DARS (Aspartate--tRNA ligase, cytoplasmic) in Bos taurus

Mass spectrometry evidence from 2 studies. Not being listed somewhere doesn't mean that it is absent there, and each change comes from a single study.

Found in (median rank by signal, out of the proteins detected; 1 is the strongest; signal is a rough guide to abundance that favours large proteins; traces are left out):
- MDBK cells [#130 of 3100 (1 study)]
- MDBK cells (Bos taurus with Caprine alphaherpesvirus 1) [#140 of 3100 (1 study)]

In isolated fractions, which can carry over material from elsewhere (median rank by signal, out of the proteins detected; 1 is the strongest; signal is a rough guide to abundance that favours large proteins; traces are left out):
- vitreous humor, extracellular vesicles [#290 of 970 (1 study)]